## CCDC51 Mitochondrial potassium channel in Bos taurus

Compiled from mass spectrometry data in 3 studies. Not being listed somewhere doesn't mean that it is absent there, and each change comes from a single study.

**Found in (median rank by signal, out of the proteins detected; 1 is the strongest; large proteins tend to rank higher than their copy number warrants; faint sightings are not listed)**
* kidney; no. 1700 of 5200 (1 study)
* granulosa cells; no. 2400 of 4100 (1 study)

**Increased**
* primary bovine myoblast lines derived from skeletal muscle and expanded in culture; conventional differentiation medium vs undifferentiated myoblasts in myoblast medium: 1.5-fold (n=2)